**Tmem132b (Transmembrane protein 132B) in Mus musculus**

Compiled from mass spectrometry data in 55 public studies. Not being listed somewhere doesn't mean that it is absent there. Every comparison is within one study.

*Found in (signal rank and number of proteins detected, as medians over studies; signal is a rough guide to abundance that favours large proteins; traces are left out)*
cerebrospinal fluid | rank 610 of 1900 (4 studies, 420 to 1000)
prefrontal cortex | rank 2100 of 6200 (3 studies, 1500 to 2300)
hippocampus | rank 2100 of 5300 (17 studies, middle half 1800 to 2400)
cerebral cortex | rank 2400 of 6700 (6 studies, 1400 to 2600)
thalamus | rank 3300 of 8800 (1 study)
hippocampal neurons | rank 3200 of 7300 (2 studies, 2700 to 3700)
dentate gyrus | rank 2600 of 4700 (1 study)
cortex | rank 2800 of 5400 (2 studies, 1700 to 4000)
brain | rank 3100 of 6000 (17 studies, middle half 2800 to 3700)
nucleus accumbens | rank 3100 of 5400 (1 study)
cortical neurons | rank 4000 of 8600 (1 study)
striatum | rank 3000 of 4700 (3 studies, 1700 to 3600)
hypothalamus | rank 3400 of 6000 (1 study)
liver | rank 6300 of 11000 (1 study)
kidney | rank 6700 of 11000 (1 study)

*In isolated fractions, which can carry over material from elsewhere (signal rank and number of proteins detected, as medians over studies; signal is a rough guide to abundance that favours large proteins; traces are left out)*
cerebral cortex, synaptoneurosomes | rank 1200 of 8600 (1 study)
frontal cortex, synaptosomes | rank 840 of 3100 (1 study)

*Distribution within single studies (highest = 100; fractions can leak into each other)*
brain 100, liver 23, kidney 20

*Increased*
4 weeks vs 1 week of age — brain of C57BL/6J mice — 2.2x (n=9)
pexidartinib (PLX3397) microglia depletion vs untreated control — cerebrospinal fluid of 3-month-old C57BL/6J mice — 1.6x (n=9)

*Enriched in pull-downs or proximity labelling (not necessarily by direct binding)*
PSD95 turboID vs cytosolic turboID — streptavidin pull-downs of biotinylated proteins from mouse cortical neurons — 5.4x (n=2)
PSD95 turboID vs no turboID — streptavidin pull-downs of biotinylated proteins from mouse cortical neurons — 3.7x (n=2)
anti-IgLON5 antibody-induced IgLON5 cluster proximity labeling vs control IgG labeling — primary hippocampal neurons from wild-type neonatal mice cultured to DIV12, biotinylated by antibody-guided proximity labeling — 3x (n=4)
PSD-targeted TurboID vs no TurboID — streptavidin pull-downs from somatosensory cortex of Tlx3-Cre mice (layer 5 IT neurons) — quantified only in Tlx3 PSD (n=2)
PSD-targeted TurboID vs cytoplasmic TurboID — streptavidin pull-downs from somatosensory cortex of Tlx3-Cre mice (layer 5 IT neurons) — 4.9x (n=3)
PSD-targeted TurboID vs no TurboID — streptavidin pull-downs from somatosensory cortex of Sim1-Cre mice (layer 5 PT neurons) — quantified only in Sim1 PSD (n=2)
PSD-targeted TurboID vs cytoplasmic TurboID — streptavidin pull-downs from somatosensory cortex of Sim1-Cre mice (layer 5 PT neurons) — 4.3x (n=3)

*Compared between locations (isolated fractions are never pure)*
kidney vs brain — Mus musculus — 5x lower (n=2)
liver vs brain — Mus musculus — 4.3x lower (n=2)